Chaperone DnaJ (PADG_04034), Paracoccidioides brasiliensis

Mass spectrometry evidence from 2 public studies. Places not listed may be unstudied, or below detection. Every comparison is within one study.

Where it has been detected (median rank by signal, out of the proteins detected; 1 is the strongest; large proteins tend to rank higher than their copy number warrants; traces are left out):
• cultured cells | rank 300 of 1800 (1 study)
• yeast cells | rank 270 of 1200 (1 study)

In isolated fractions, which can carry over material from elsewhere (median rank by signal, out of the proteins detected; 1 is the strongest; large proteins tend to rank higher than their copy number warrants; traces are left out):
• cultured cells, extracellular vesicles | rank 150 of 660 (1 study)